**Mus musculus Slc25a28 (Mitoferrin-2)**

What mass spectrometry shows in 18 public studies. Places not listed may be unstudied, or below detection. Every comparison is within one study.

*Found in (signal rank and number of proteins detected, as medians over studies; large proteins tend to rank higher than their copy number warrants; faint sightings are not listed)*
  spinal cord macrophages	no. 3200 of 8400 (1 study)
  skeletal muscle	no. 3300 of 7500 (2 studies, 1700 to 4800)
  microglia	no. 3800 of 8500 (2 studies, 2500 to 5000)
  E0771 cells	no. 3700 of 6000 (1 study)
  kidney tubules	no. 4100 of 6100 (2 studies, 3800 to 4400)
  primary neurons	no. 5100 of 9200 (1 study)
  Hepa 1-6 cells	no. 5000 of 7800 (1 study)
  glomeruli	no. 5800 of 9700 (1 study)
  brown adipose tissue	no. 5400 of 7900 (1 study)

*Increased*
  primary B cells from mouse lymph nodes | activated vs naive | quantified only in Activated control (n=3)
  brain of C57BL/6J mice | 4 weeks vs 1 week of age | 2.2× (n=9)
  mitochondria isolated from immortalized mouse brown adipocytes differentiated in culture | Mtch2 siRNA knockdown vs control siRNA | 1.6× (n=4)
  activated OT-1 CD8 T cells expanded in culture from mouse lymph nodes, fixed and sorted by cell cycle phase | late G1 (high phospho-Rb) vs G0/early G1 (low phospho-Rb) | 2× (n=3)
  EpCAM+ colonic epithelial cells sorted from distal colon of C57BL/6 mice | wild-type C. rodentium-attached cells (6 dpi) vs uninfected | 2.1× (n=3)
  EpCAM+ colonic epithelial cells sorted from distal colon of C57BL/6 mice | CRM12 C. rodentium-attached cells (6 dpi) vs uninfected | 1.9× (n=3)
  kidney of C57BL/6J mice | 4 weeks vs 1 week of age | 1.6× (n=10)
  isolated glomeruli of mice | anti-THSD7A IgG vs control IgG, in wild-type mice | 2.3× (n=7)
  liver of mice | liver-specific Lonp1 knockout vs wild type | 2× (n=3)

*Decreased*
  EpCAM+ colonic epithelial cells sorted from distal colon of C57BL/6 mice | C. rodentium-attached vs non-attached cells, CRM12 infection at 6 dpi | 1.4× (n=3)
  mouse Hepa1-6 hepatoma cells | 6-AN/Cys@ZIF-8 (24 h) vs untreated | 1.6× (n=4)
  sorted male germ cells from mouse testis | round spermatids vs late diplotene spermatocytes | 2× (n=3)